## Human cytomegalovirus UL98 – Alkaline nuclease [F5HF49]

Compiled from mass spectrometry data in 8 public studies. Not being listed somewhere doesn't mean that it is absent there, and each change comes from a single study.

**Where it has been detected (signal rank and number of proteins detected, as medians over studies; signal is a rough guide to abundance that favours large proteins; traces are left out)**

- HFFF2 cells (Homo sapiens with Human betaherpesvirus 5)	rank 160 of 6800 (1 study)
- fibroblasts (Homo sapiens with human cytomegalovirus)	rank 450 of 6600 (1 study)
- HFFF-TERT fibroblasts (Homo sapiens with Human betaherpesvirus 5)	rank 600 of 7000 (2 studies, 370 to 840)
- fibroblasts (Homo sapiens with Human betaherpesvirus 5)	rank 1000 of 6900 (1 study)
- HFFF-TERT fibroblasts (Homo sapiens with human cytomegalovirus)	rank 4200 of 7300 (1 study)

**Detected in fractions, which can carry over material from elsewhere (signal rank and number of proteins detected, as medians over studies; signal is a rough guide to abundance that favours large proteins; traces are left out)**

- virions (Human betaherpesvirus 5 with Homo sapiens)	rank 380 of 2300 (2 studies, 200 to 570)
- HF-TERT fibroblasts, cell surface (Homo sapiens with human cytomegalovirus)	rank 340 of 1700 (1 study)